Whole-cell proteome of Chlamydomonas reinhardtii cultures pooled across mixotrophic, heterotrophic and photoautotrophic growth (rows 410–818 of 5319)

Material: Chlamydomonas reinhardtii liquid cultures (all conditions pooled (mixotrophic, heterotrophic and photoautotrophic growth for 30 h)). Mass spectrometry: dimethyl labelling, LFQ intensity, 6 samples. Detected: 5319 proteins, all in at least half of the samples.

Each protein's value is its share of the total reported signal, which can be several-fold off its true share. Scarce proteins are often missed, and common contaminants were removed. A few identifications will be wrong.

Cre09.g394750.t1.2: 0.054%; CHLRE_02g091100v5 (Ribosomal protein L15): 0.054%; CHLRE_08g362450v5 (Alpha-amylase): 0.054%; CHLRE_12g551800v5 (Nudix hydrolase domain-containing protein): 0.054%; CHLRE_10g439850v5 (Transmembrane 9 superfamily member): 0.054%; CHLRE_16g672750v5 (K Homology domain-containing protein): 0.054%; CHLRE_03g156750v5 (T-complex protein 1 subunit epsilon): 0.053%; rps4 (Small ribosomal subunit protein uS4c): 0.053%; CHLRE_14g621650v5 (Malonyl-CoA:ACP transacylase (MAT) domain-containing protein): 0.053%; CHLRE_06g278750v5 (Uncharacterized protein): 0.052%; CHLRE_09g416750v5 (CCT-beta): 0.052%; CHLRE_07g340200v5 (Uncharacterized protein): 0.052%; CHLRE_02g088600v5 (ATP citrate synthase): 0.052%; CHLRE_17g726750v5 (Phospho-2-dehydro-3-deoxyheptonate aldolase): 0.052%; CHLRE_16g675550v5 (peptidylprolyl isomerase): 0.052%; CHLRE_03g193850v5 (Succinate--CoA ligase [ADP-forming] subunit alpha, mitochondrial): 0.052%; CHLRE_06g272850v5 (Uncharacterized protein): 0.052%; CHLRE_06g250300v5 (Cytoplasmic dynein 2 heavy chain 1): 0.052%.
CHLRE_06g285401v5 (Uncharacterized protein): 0.052%; CHLRE_14g617900v5 (Uncharacterized protein): 0.052%; CHLRE_03g145507v5 (Uncharacterized protein): 0.052%; CHLRE_16g660150v5 (Small ribosomal subunit protein uS10 domain-containing protein): 0.051%; rpl5 (Large ribosomal subunit protein uL5c): 0.051%; CHLRE_06g279150v5 (aspartate--tRNA ligase): 0.051%; Cre13.g605150.t1.2: 0.051%; CHLRE_06g258800v5 (Pherophorin domain-containing protein): 0.051%; CHLRE_02g118500v5 (Coatomer subunit beta'): 0.051%; CHLRE_09g403800v5 (Uncharacterized protein): 0.051%; CHLRE_17g726850v5 (TROVE domain-containing protein): 0.051%; Cre09.g387800.t1.2: 0.051%; CHLRE_11g477850v5 (Uncharacterized protein): 0.05%; CHLRE_01g061077v5 (Uncharacterized protein): 0.05%; CHLRE_03g182050v5 (Long-chain-fatty-acid--CoA ligase): 0.05%; YPTC1 (GTP-binding protein YPTC1): 0.049%; CHLRE_06g273700v5 (Photosystem II stability/assembly factor): 0.049%; CHLRE_04g214502v5 (UDP-glucose 4-epimerase): 0.049%.
CHLRE_03g146187v5 (Probable N-acetyl-gamma-glutamyl-phosphate reductase, chloroplastic): 0.049%; CHLRE_06g273300v5 (threonine--tRNA ligase): 0.049%; CHLRE_01g048950v5 (Uridine 5'-monophosphate synthase): 0.049%; CHLRE_01g004500v5 (Aconitase/3-isopropylmalate dehydratase large subunit alpha/beta/alpha domain-containing protein): 0.049%; CHLRE_13g583550v5 (Chloroplast vesicle-inducing protein in plastids 1): 0.048%; CHLRE_10g440050v5 (NAD-dependent epimerase/dehydratase domain-containing protein): 0.048%; CHLRE_09g415950v5 (Large ribosomal subunit protein uL6 alpha-beta domain-containing protein): 0.048%; CHLRE_11g478800v5 (Uncharacterized protein): 0.048%; CHLRE_12g509050v5 (PsbP C-terminal domain-containing protein): 0.048%; CHLRE_13g586300v5 (peptidylprolyl isomerase): 0.048%; CHLRE_06g282000v5 (starch synthase): 0.047%; CHLRE_02g099850v5 (Pyruvate dehydrogenase E1 component subunit alpha): 0.047%; Cre13.g572700.t1.2: 0.047%; rpl14 (Large ribosomal subunit protein uL14c): 0.047%; CHLRE_09g415800v5 (MI domain-containing protein): 0.047%; CHLRE_17g741850v5 (RRM domain-containing protein): 0.047%; Cre16.g656400.t1.2: 0.047%; CHLRE_06g278125v5 (Uncharacterized protein): 0.047%.
CHLRE_12g519100v5 (acetyl-CoA carboxytransferase): 0.047%; CHLRE_05g234639v5 (T-complex protein 1 subunit delta): 0.047%; CHLRE_12g557600v5 (adenylate kinase): 0.047%; CHLRE_08g380250v5 (CP12 domain-containing protein): 0.046%; CHLRE_10g434450v5 (Putative NADH:ubiquinone oxidoreductase 39 kDa subunit): 0.046%; CHLRE_06g284750v5 (Tr-type G domain-containing protein): 0.046%; CHLRE_04g229700v5 (UTP--glucose-1-phosphate uridylyltransferase): 0.046%; CHLRE_01g055453v5 (ACT domain-containing protein): 0.046%; CHLRE_10g420700v5 (Uncharacterized protein): 0.046%; CHLRE_13g566000v5 (Formate--tetrahydrofolate ligase): 0.045%; CHLRE_01g004300v5 (Asparagine synthetase [glutamine-hydrolyzing]): 0.045%; CHLRE_01g021251v5 (argininosuccinate lyase): 0.045%; CHLRE_05g233900v5 (Plant heme peroxidase family profile domain-containing protein): 0.045%; CHLRE_13g603900v5 (phenylalanine--tRNA ligase): 0.045%; Cre16.g691850.t1.2: 0.044%; CHLRE_06g264200v5 (Succinate dehydrogenase [ubiquinone] iron-sulfur subunit, mitochondrial): 0.044%; CHLRE_12g530300v5 (peptidylprolyl isomerase): 0.044%; Cre15.g638500.t1.2: 0.044%.
CHLRE_09g386758v5 (Acetolactate synthase): 0.044%; CHLRE_05g242350v5 (P-type Ca(2+) transporter): 0.044%; CHLRE_01g042800v5 (Divinyl chlorophyllide a 8-vinyl-reductase, chloroplastic): 0.044%; CHLRE_16g687350v5 (Acyl-coenzyme A oxidase): 0.044%; CHLRE_07g325400v5 (3-isopropylmalate dehydrogenase): 0.044%; CHLRE_16g685550v5 (Cysteine synthase): 0.044%; CHLRE_13g565450v5 (Adenylosuccinate lyase): 0.044%; CHLRE_16g676197v5 (26S proteasome non-ATPase regulatory subunit 2 homolog): 0.044%; CHLRE_12g500150v5 (Aldehyde dehydrogenase domain-containing protein): 0.044%; CHLRE_03g146527v5 (glutamate-5-semialdehyde dehydrogenase): 0.044%; CHLRE_06g295450v5 (Uncharacterized protein): 0.044%; Cre02.g087700.t1.2: 0.043%; CHLRE_06g254400v5 (fumarate hydratase): 0.043%; CHLRE_03g144627v5 (plant cystathionine gamma-synthase): 0.042%; CHLRE_05g242300v5 (Eukaryotic translation initiation factor 3 subunit 7): 0.042%; CHLRE_06g300700v5 (NAD(P)-binding domain-containing protein): 0.042%; CHLRE_02g118950v5 (Small ribosomal subunit protein uS17c): 0.042%; CHLRE_12g533550v5 (Pyruvate kinase): 0.042%.
CHLRE_05g243800v5 (Uncharacterized protein): 0.042%; CHLRE_03g213537v5 (Nascent polypeptide-associated complex subunit beta): 0.042%; atpI (ATP synthase subunit a, chloroplastic): 0.042%; CHLRE_09g417200v5 (Uncharacterized protein): 0.041%; CHLRE_03g145127v5 (PLD phosphodiesterase domain-containing protein): 0.041%; CHLRE_03g164000v5 (Uncharacterized protein): 0.041%; CHLRE_09g397200v5 (Uncharacterized protein): 0.041%; CHLRE_12g553250v5 (Phosphofructokinase domain-containing protein): 0.041%; CHLRE_17g744147v5 (Uncharacterized protein): 0.041%; CHLRE_16g672800v5 (mannose-1-phosphate guanylyltransferase): 0.04%; CHLRE_05g232002v5 (Acyl-coenzyme A oxidase): 0.04%; Cre07.g356350.t1.1: 0.04%; CHLRE_12g494850v5 (adenylate kinase): 0.04%; YPTC6 (Ras-related protein YPTC6): 0.04%; CHLRE_02g098450v5 (Elongation factor Tu, chloroplastic): 0.04%; CHLRE_06g280950v5 (Pyruvate kinase): 0.039%; CHLRE_09g406050v5 (CTP synthase): 0.039%; CHLRE_01g015000v5 (acetylglutamate kinase): 0.039%.
CHLRE_17g734548v5 (pyruvate, phosphate dikinase): 0.039%; CHLRE_06g258733v5 (2-isopropylmalate synthase): 0.039%; CHLRE_01g034000v5 (Importin N-terminal domain-containing protein): 0.039%; CHLRE_10g423300v5 (Peptidase S9 prolyl oligopeptidase catalytic domain-containing protein): 0.039%; CHLRE_01g026450v5 (RRM domain-containing protein): 0.039%; CHLRE_03g152150v5 (C2H2-type domain-containing protein): 0.039%; CHLRE_03g175200v5 (Bacterial surface antigen (D15) domain-containing protein): 0.039%; CHLRE_06g298350v5 (Uncharacterized protein): 0.039%; CHLRE_11g476050v5 (AAA+ ATPase domain-containing protein): 0.038%; CHLRE_01g006950v5 (Fructose-bisphosphate aldolase): 0.038%; CHLRE_09g396650v5 (Phosphate acetyltransferase): 0.038%; Cre02.g085450.t1.2: 0.038%; CHLRE_09g393543v5 (Uncharacterized protein): 0.038%; CHLRE_01g000900v5 (Uncharacterized protein): 0.038%; CHLRE_07g325746v5 (60S ribosomal protein L38): 0.038%; CHLRE_12g494450v5 (30S ribosomal protein S16, chloroplastic): 0.037%; CHLRE_09g407700v5 (Uncharacterized protein): 0.037%; CHLRE_09g390763v5 (Uncharacterized protein): 0.037%.
atpE (ATP synthase epsilon chain, chloroplastic): 0.037%; CHLRE_03g190500v5 (Glucosidase II subunit alpha): 0.037%; CHLRE_03g177053v5 (TATA-binding protein interacting (TIP20) domain-containing protein): 0.037%; CHLRE_07g319300v5 (Uncharacterized protein): 0.037%; rps9 (Small ribosomal subunit protein uS9c): 0.037%; CHLRE_07g356600v5 (Bifunctional lysine-specific demethylase and histidyl-hydroxylase): 0.037%; ARL3 (ADP-ribosylation factor-like protein 3): 0.037%; CHLRE_12g510450v5 (40S ribosomal protein S28): 0.037%; CHLRE_01g054850v5 (Uncharacterized protein): 0.037%; CHLRE_03g171350v5 (Translocon Sec61/SecY plug domain-containing protein): 0.037%; CHLRE_06g304350v5 (Uncharacterized protein): 0.037%; CHLRE_11g479500v5 (Large ribosomal subunit protein uL4c): 0.036%; CHLRE_03g178450v5 (Protein groES): 0.036%; TRXH (Thioredoxin H-type): 0.036%; CHLRE_16g663200v5 (cGMP-dependent protein kinase): 0.036%; CHLRE_03g190100v5 (Eukaryotic translation initiation factor 3 subunit B): 0.036%; CHLRE_01g005150v5 (Aminotransferase class V domain-containing protein): 0.035%; CHLRE_13g567600v5 (Uncharacterized protein): 0.035%.
CHLRE_17g734900v5 (Carboxypeptidase): 0.035%; CHLRE_14g615950v5 (Elongation factor EF-3): 0.035%; CHLRE_03g156250v5 (Ysc84 actin-binding domain-containing protein): 0.035%; CHLRE_03g157700v5 (Uncharacterized protein): 0.035%; CHLRE_03g189400v5 (serine--tRNA ligase): 0.035%; CHLRE_07g327400v5 (NADH:ubiquinone oxidoreductase 30kDa subunit domain-containing protein): 0.035%; CHLRE_07g318750v5 (Phosphoribosylformylglycinamidine cyclo-ligase): 0.035%; CHLRE_01g015600v5 (TOG domain-containing protein): 0.034%; CHLRE_05g237450v5 (Sigma 54 modulation/S30EA ribosomal protein C-terminal domain-containing protein): 0.034%; CHLRE_09g396252v5 (glutathione-disulfide reductase): 0.034%; CHLRE_08g358556v5 (Uncharacterized protein): 0.034%; CHLRE_07g337650v5 (Pyruvate dehydrogenase E1 component subunit alpha): 0.034%; CHLRE_06g261450v5 (Uncharacterized protein): 0.034%; CHLRE_09g405850v5 (NADH dehydrogenase subunit 7): 0.034%; CHLRE_17g719900v5 (CBM20 domain-containing protein): 0.034%; CHLRE_03g199647v5 (RNA helicase): 0.034%; Cre09.g396300.t1.2: 0.034%; CHLRE_08g372950v5 (4-hydroxy-3-methylbut-2-enyl diphosphate reductase): 0.034%.
CHLRE_13g567450v5 (Uncharacterized protein): 0.034%; CHLRE_01g010400v5 (Uncharacterized protein): 0.034%; CHLRE_12g494750v5 (Uncharacterized protein): 0.034%; CHLRE_16g679550v5 (Serpin domain-containing protein): 0.034%; CHLRE_06g262700v5 (Cytochrome b-c1 complex subunit 7): 0.034%; CHLRE_16g651550v5 (Uncharacterized protein): 0.034%; CHLRE_01g016050v5 (MPN domain-containing protein): 0.034%; CHLRE_12g486300v5 (Photosystem I reaction center subunit XI, chloroplastic): 0.033%; CHLRE_15g641200v5 (Mitochondrial substrate carrier protein): 0.033%; CHLRE_12g543350v5 (S-(hydroxymethyl)glutathione dehydrogenase): 0.033%; CHLRE_16g689050v5 (Acyl-coenzyme A oxidase): 0.033%; CHLRE_03g194400v5 (Eukaryotic translation initiation factor 3 subunit I): 0.033%; CHLRE_14g625400v5 (AAA+ ATPase domain-containing protein): 0.033%; Cre07.g324200.t1.2: 0.033%; CHLRE_10g439900v5 (Uncharacterized protein): 0.033%; Cre02.g073550.t1.2: 0.033%; CHLRE_16g677026v5 (Pyruvate dehydrogenase E1 component subunit beta): 0.033%; CHLRE_09g402300v5 (Uncharacterized protein): 0.033%.
CHLRE_11g476550v5 (Enoyl reductase (ER) domain-containing protein): 0.033%; CHLRE_01g050100v5 (diaminopimelate decarboxylase): 0.033%; CHLRE_16g659700v5 (Uncharacterized protein): 0.033%; CHLRE_17g697450v5 (Eukaryotic translation initiation factor 3 subunit L): 0.032%; CHLRE_12g515650v5 (Eukaryotic translation initiation factor 3 subunit K): 0.032%; CHLRE_09g393765v5 (LysM domain-containing protein): 0.032%; CHLRE_01g026600v5 (Uncharacterized protein): 0.032%; CHLRE_13g589450v5 (VWFA domain-containing protein): 0.032%; CHLRE_02g079550v5 (Dynamin-related GTPase): 0.032%; Cre12.g509650.t1.2: 0.032%; CHLRE_12g556250v5 (Uncharacterized protein): 0.032%; CHLRE_16g651750v5 (isoleucine--tRNA ligase): 0.032%; CHLRE_12g536900v5 (CobW C-terminal domain-containing protein): 0.032%; CHLRE_12g510400v5 (Uncharacterized protein): 0.032%; CHLRE_05g242000v5 (Mg-protoporphyrin IX chelatase): 0.032%; CHLRE_14g612450v5 (Large ribosomal subunit protein uL15/eL18 domain-containing protein): 0.032%; CHLRE_17g712100v5 (monodehydroascorbate reductase (NADH)): 0.032%; CHLRE_12g498550v5 (Magnesium-protoporphyrin IX methyltransferase C-terminal domain-containing protein): 0.031%.
CHLRE_16g691000v5 (Elongation factor P): 0.031%; Cre08.g367500.t1.1: 0.031%; Cre06.g275900.t1.2: 0.031%; CHLRE_12g523300v5 (Dolichyl-diphosphooligosaccharide--protein glycosyltransferase subunit 1): 0.031%; CHLRE_15g637761v5 (ABC transporter domain-containing protein): 0.031%; Cre02.g076900.t1.1: 0.031%; CHLRE_03g180800v5 (Histone deacetylase interacting domain-containing protein): 0.031%; CHLRE_11g468550v5 (V-type proton ATPase subunit G): 0.031%; CHLRE_09g402775v5 (SPX domain-containing protein): 0.031%; CHLRE_05g234638v5 (amidophosphoribosyltransferase): 0.031%; CHLRE_12g484000v5 (CoA carboxyltransferase N-terminal domain-containing protein): 0.031%; psbF (Cytochrome b559 subunit beta): 0.031%; CHLRE_16g661050v5 (Uncharacterized protein): 0.031%; CHLRE_09g404000v5 (Thylakoid lumenal 17.4 kDa protein, chloroplastic): 0.03%; CHLRE_06g250902v5 (methionine synthase): 0.03%; CHLRE_12g489153v5 (60S ribosomal protein L31): 0.03%; CHLRE_02g089100v5 (Coatomer subunit delta): 0.03%; CHLRE_14g614300v5 (Inosine-5'-monophosphate dehydrogenase): 0.03%.
CHLRE_03g194200v5 (pyruvate dehydrogenase (acetyl-transferring)): 0.03%; CHLRE_02g088000v5 (Prohibitin): 0.03%; CHLRE_03g189950v5 (STI1 domain-containing protein): 0.029%; CHLRE_11g467700v5 (Uroporphyrinogen decarboxylase): 0.029%; PSAK (Photosystem I reaction center subunit psaK, chloroplastic): 0.029%; CHLRE_07g329700v5 (AAA+ ATPase domain-containing protein): 0.029%; CHLRE_11g467617v5 (Uncharacterized protein): 0.029%; CHLRE_06g256250v5 (Maintenance of Photosystem II under High light 2 C-terminal domain-containing protein): 0.029%; P29763 (Large ribosomal subunit protein P1): 0.029%; CHLRE_14g631900v5 (EndoU domain-containing protein): 0.029%; CHLRE_03g158750v5 (RNA helicase): 0.029%; CHLRE_17g724350v5 (Proteasome subunit alpha type): 0.029%; CHLRE_02g119550v5 (Uncharacterized protein): 0.029%; CHLRE_09g391023v5 (Serine/threonine-protein phosphatase): 0.029%; CHLRE_06g257950v5 (Aspartate aminotransferase): 0.029%; CHLRE_03g199535v5 (Low molecular mass early light-induced protein): 0.029%; CHLRE_01g050850v5 (Serine/threonine-protein phosphatase): 0.029%; CHLRE_06g249250v5 (Ribosomal protein eL8/eL30/eS12/Gadd45 domain-containing protein): 0.028%.
CHLRE_12g519350v5 (Prohibitin): 0.028%; CHLRE_04g226850v5 (Uncharacterized protein): 0.028%; CHLRE_06g278221v5 (Uncharacterized protein): 0.028%; CHLRE_14g614900v5 (glutamine--tRNA ligase): 0.028%; Cre07.g341600.t2.1: 0.028%; CHLRE_11g478156v5 (Beta-adaptin appendage C-terminal subdomain domain-containing protein): 0.028%; CHLRE_06g263300v5 (Peroxisomal biogenesis factor 11): 0.028%; CHLRE_12g508150v5 (Chromatin-remodelling complex ATPase ISWI2): 0.028%; CHLRE_07g357350v5 (Nitrogen regulatory protein PII): 0.028%; CHLRE_02g097650v5 (Uncharacterized protein): 0.028%; CHLRE_16g689087v5 (Reticulon-like protein): 0.028%; CHLRE_17g721300v5 (Uncharacterized protein): 0.028%; CHLRE_16g654500v5 (Eukaryotic translation initiation factor 3 subunit F): 0.028%; CHLRE_10g461250v5 (Vesicle-fusing ATPase): 0.028%; CHLRE_06g250250v5 (V-type proton ATPase subunit C): 0.028%; CHLRE_04g216600v5 (AAA+ ATPase domain-containing protein): 0.028%; CHLRE_07g314150v5 (Zeta-carotene desaturase): 0.028%; CHLRE_06g278255v5 (Uncharacterized protein): 0.028%.
CHLRE_13g573250v5 (Uncharacterized protein): 0.028%; rps7 (Small ribosomal subunit protein uS7c): 0.028%; CHLRE_06g278239v5 (RRM domain-containing protein): 0.027%; CHLRE_03g182450v5 (Uncharacterized protein): 0.027%; CHLRE_12g488850v5 (Clathrin adaptor alpha/beta/gamma-adaptin appendage Ig-like subdomain domain-containing protein): 0.027%; CHLRE_02g147900v5 (Pyruvate kinase): 0.027%; CHLRE_12g511850v5 (Protein kinase domain-containing protein): 0.027%; CHLRE_16g650600v5 (Tyrosine-protein kinase ephrin type A/B receptor-like domain-containing protein): 0.027%; CHLRE_08g376100v5 (3'(2'),5'-bisphosphate nucleotidase 1): 0.027%; CHLRE_21g752647v5 (Uncharacterized protein): 0.027%; CHLRE_09g405050v5 (Uncharacterized protein): 0.027%; CHLRE_12g537581v5 (MGS-like domain-containing protein): 0.027%; CHLRE_17g725350v5 (Glucosidase 2 subunit beta): 0.027%; CHLRE_09g416800v5 (Uncharacterized protein): 0.027%; CHLRE_13g587050v5 (Eukaryotic release factor 1): 0.027%; CHLRE_11g467781v5 (ABC transporter domain-containing protein): 0.027%; CHLRE_17g699000v5 (Phosphate acetyltransferase): 0.027%; CHLRE_09g394200v5 (FAS1 domain-containing protein): 0.027%.
Cre07.g328900.t1.2: 0.027%; CHLRE_01g000350v5 (FAD-binding FR-type domain-containing protein): 0.027%; CHLRE_12g505850v5 (20 kDa chaperonin, chloroplastic): 0.027%; CHLRE_06g292550v5 (Serine/threonine-protein phosphatase): 0.026%; CHLRE_01g053000v5 (Glycerol-3-phosphate dehydrogenase [NAD(+)]): 0.026%; CHLRE_12g529950v5 (MI domain-containing protein): 0.026%; CHLRE_02g108850v5 (Large ribosomal subunit protein bL17c): 0.026%; CHLRE_03g181300v5 (3-phosphoshikimate 1-carboxyvinyltransferase): 0.026%; CHLRE_12g513150v5 (DEK-C domain-containing protein): 0.026%; CHLRE_03g146247v5 (NADH dehydrogenase [ubiquinone] iron-sulfur protein 4, mitochondrial): 0.026%; CHLRE_10g422600v5 (NADH dehydrogenase [ubiquinone] flavoprotein 1, mitochondrial): 0.026%; CHLRE_10g456000v5 (NAD(P)H dehydrogenase (quinone)): 0.026%; CHLRE_01g030200v5 (PPM-type phosphatase domain-containing protein): 0.026%; CHLRE_13g578750v5 (dihydropyrimidine dehydrogenase (NADP(+))): 0.026%; CHLRE_06g293850v5 (Uncharacterized protein): 0.026%; CHLRE_12g490000v5 (S1 motif domain-containing protein): 0.025%; CHLRE_17g737250v5 (Elongation factor Tu, chloroplastic): 0.025%; CHLRE_12g544150v5 (Peptidyl-prolyl cis-trans isomerase): 0.025%.
CHLRE_12g493950v5 (Uncharacterized protein): 0.025%; CHLRE_17g705400v5 (Proteasome subunit alpha type): 0.025%; Ppc1 (Phosphoenolpyruvate carboxylase 1): 0.025%; CHLRE_03g154550v5 (Pyrroline-5-carboxylate reductase): 0.025%; CHLRE_13g562850v5 (Uncharacterized protein): 0.025%; CHLRE_13g588100v5 (Peptidyl-prolyl cis-trans isomerase): 0.025%; rps8 (Small ribosomal subunit protein uS8c): 0.025%; CHLRE_01g071662v5 (Acetyl-coenzyme A synthetase): 0.025%; CHLRE_12g493250v5 (cGMP-dependent protein kinase): 0.025%; CHLRE_01g038550v5 (Uncharacterized protein): 0.025%; CHLRE_01g029750v5 (adenylate kinase): 0.025%; CHLRE_03g173350v5 (CR074 protein): 0.024%; CHLRE_15g639150v5 (Mitochondrial proton/calcium exchanger protein): 0.024%; CHLRE_13g562150v5 (Obg-like ATPase 1): 0.024%; CHLRE_14g632775v5 (PCI domain-containing protein): 0.024%; CHLRE_17g696250v5 (MI domain-containing protein): 0.024%; CHLRE_06g259850v5 (Uncharacterized protein): 0.024%; CHLRE_17g734450v5 (Uncharacterized protein): 0.024%.
CHLRE_11g467547v5 (glutamate--tRNA ligase): 0.024%; CHLRE_07g316000v5 (Uncharacterized protein): 0.024%; CHLRE_16g695100v5 (Acyl-CoA oxidase): 0.024%; CHLRE_05g245900v5 (Branched-chain-amino-acid aminotransferase): 0.024%; CHLRE_03g178600v5 (DNA topoisomerase I): 0.024%; Cre01.g049950.t1.1: 0.024%; CHLRE_03g165700v5 (pyruvate decarboxylase): 0.024%; CHLRE_06g265800v5 (Large ribosomal subunit protein bL28c): 0.024%; CHLRE_19g750547v5 (NADH:ubiquinone reductase (non-electrogenic)): 0.024%; CHLRE_01g007700v5 (Cytosol aminopeptidase domain-containing protein): 0.024%; CHLRE_12g555550v5 (Gelsolin-like domain-containing protein): 0.024%; CHLRE_08g361850v5 (Uncharacterized protein): 0.023%; CHLRE_16g652550v5 (KOW domain-containing protein): 0.023%; CHLRE_03g202950v5 (Calmodulin): 0.023%; CHLRE_01g023350v5 (Peptidase M3A/M3B catalytic domain-containing protein): 0.023%; CHLRE_03g171950v5 (phosphoenolpyruvate carboxylase): 0.023%; CHLRE_01g004950v5 (DJ-1/PfpI domain-containing protein): 0.023%; CHLRE_17g722750v5 (Uncharacterized protein): 0.023%.
CHLRE_10g421600v5 (threonine--tRNA ligase): 0.023%; CHLRE_02g079800v5 (Uncharacterized protein): 0.023%; CHLRE_01g020350v5 (Uncharacterized protein): 0.023%; rps2-2 (Putative ribosomal protein uS2-like): 0.023%; YPTC5 (GTP-binding protein YPTC5): 0.023%; CHLRE_04g220200v5 (RCK N-terminal domain-containing protein): 0.023%; CHLRE_07g337300v5 (Protein kinase domain-containing protein): 0.023%; CHLRE_09g409350v5 (Uncharacterized protein): 0.023%; CHLRE_03g198850v5 (PsbP C-terminal domain-containing protein): 0.023%; CHLRE_01g004900v5 (DJ-1/PfpI domain-containing protein): 0.023%; rpl16 (Large ribosomal subunit protein uL16c): 0.023%; CHLRE_02g141100v5 (Uncharacterized protein): 0.023%; CHLRE_11g481500v5 (Uncharacterized protein): 0.023%; CHLRE_09g386735v5 (Acetyltransferase component of pyruvate dehydrogenase complex): 0.023%; CHLRE_16g673109v5 (Acyl carrier protein): 0.022%; CHLRE_03g177200v5 (RRM domain-containing protein): 0.022%; CHLRE_17g708750v5 (Uncharacterized protein): 0.022%; CHLRE_16g691800v5 (Flavodoxin-like domain-containing protein): 0.022%.
CHLRE_05g245158v5 (ArsA/GET3 Anion-transporting ATPase-like domain-containing protein): 0.022%; rpoC2 (DNA-directed RNA polymerase subunit beta''): 0.022%; CHLRE_16g651923v5 (prolycopene isomerase): 0.022%; CHLRE_01g044600v5 (SMP-LTD domain-containing protein): 0.022%; CHLRE_03g199900v5 (eIF-4F 25 kDa subunit): 0.022%; CHLRE_02g098250v5 (DUF2470 domain-containing protein): 0.022%; CHLRE_02g117500v5 (hexokinase): 0.022%; CHLRE_07g335200v5 (Elongation factor Tu, chloroplastic): 0.022%; CHLRE_10g424450v5 (Uncharacterized protein): 0.022%; CHLRE_14g633550v5 (SCP2 domain-containing protein): 0.022%; CHLRE_06g273600v5 (Uncharacterized protein): 0.022%; CHLRE_03g202113v5 (Phosphoribosylaminoimidazole-succinocarboxamide synthase, chloroplastic): 0.022%; CHLRE_12g546050v5 (1-deoxy-D-xylulose-5-phosphate reductoisomerase): 0.022%; CHLRE_03g161400v5 (Tryptophan synthase): 0.022%; CHLRE_11g467707v5 (ATP synthase F1 complex delta/epsilon subunit N-terminal domain-containing protein): 0.022%; CHLRE_03g172950v5 (Uncharacterized protein): 0.022%; CHLRE_18g749497v5 (phosphoribosylamine--glycine ligase): 0.022%; CHLRE_03g176250v5 (V-type proton ATPase subunit): 0.022%.
CHLRE_09g395350v5 (Uncharacterized protein): 0.022%; CHLRE_06g260950v5 (Uncharacterized protein): 0.022%; CHLRE_02g077100v5 (Glutamate--cysteine ligase): 0.022%; CHLRE_16g693202v5 (assimilatory sulfite reductase (ferredoxin)): 0.022%; CHLRE_12g522450v5 (Uncharacterized protein): 0.022%; Cre17.g734612.t1.1: 0.022%; rpl23 (Large ribosomal subunit protein uL23c): 0.022%; CHLRE_16g676314v5 (Eukaryotic translation initiation factor 3 subunit H): 0.022%; CHLRE_14g612633v5 (Pherophorin domain-containing protein): 0.022%; CHLRE_12g510800v5 (Mg-protoporphyrin IX chelatase): 0.022%; rps11 (Small ribosomal subunit protein uS11c): 0.022%; CHLRE_11g467400v5 (Uncharacterized protein): 0.022%; CHLRE_06g293582v5 (Leucine--tRNA ligase): 0.021%; CHLRE_05g232150v5 (Glutamate dehydrogenase): 0.021%; CHLRE_09g410600v5 (protein-serine/threonine phosphatase): 0.021%; CHLRE_05g233305v5 (Uncharacterized protein): 0.021%; CHLRE_01g027550v5 (Cytochrome P450): 0.021%; CHLRE_10g439150v5 (AAA+ ATPase domain-containing protein): 0.021%.
CHLRE_12g500950v5 (ATP-dependent Clp protease proteolytic subunit): 0.021%; CHLRE_06g275650v5 (Uncharacterized protein): 0.021%; CHLRE_12g531900v5 (Flavodoxin-like domain-containing protein): 0.021%; CHLRE_12g490500v5 (Uncharacterized protein): 0.021%; CHLRE_03g200250v5 (Uncharacterized protein): 0.021%; CHLRE_14g626900v5 (Phosphomannomutase): 0.021%; CHLRE_02g082250v5 (Homoserine kinase): 0.021%; CHLRE_07g352350v5 (AAA+ ATPase domain-containing protein): 0.021%; CHLRE_03g146167v5 (Uncharacterized protein): 0.021%; CHLRE_05g236050v5 (GRIP domain-containing protein): 0.021%; CHLRE_04g213250v5 (Uncharacterized protein): 0.021%; CHLRE_09g388750v5 (SAC domain-containing protein): 0.021%; CHLRE_12g537100v5 (valine--tRNA ligase): 0.021%; CHLRE_09g392500v5 (BAR domain-containing protein): 0.021%; CHLRE_12g498100v5 (Eukaryotic translation initiation factor 3 subunit E): 0.021%; CHLRE_02g142800v5 (Uncharacterized protein): 0.021%; chlB (Light-independent protochlorophyllide reductase subunit B): 0.021%; CHLRE_06g300550v5 (Uncharacterized protein): 0.021%.
CHLRE_03g189300v5 (Plastid lipid-associated protein/fibrillin conserved domain-containing protein): 0.021%; CHLRE_07g328150v5 (protein disulfide-isomerase): 0.021%; CHLRE_03g198950v5 (PsbP C-terminal domain-containing protein): 0.021%; chlN (Light-independent protochlorophyllide reductase subunit N): 0.021%; CHLRE_17g741000v5 (Translocon-associated protein subunit alpha): 0.021%; CHLRE_01g014350v5 (Glutaredoxin-dependent peroxiredoxin): 0.02%; CHLRE_01g021600v5 (RNA helicase): 0.02%; CHLRE_12g501200v5 (SKP1-like protein): 0.02%; CHLRE_02g107450v5 (sulfate adenylyltransferase): 0.02%; CHLRE_10g433950v5 (Cyanobacterial aminoacyl-tRNA synthetase CAAD domain-containing protein): 0.02%; CHLRE_17g727700v5 (RNA helicase): 0.02%; CHLRE_07g335400v5 (ABC transporter domain-containing protein): 0.02%; Cre06.g304500.t1.2: 0.02%.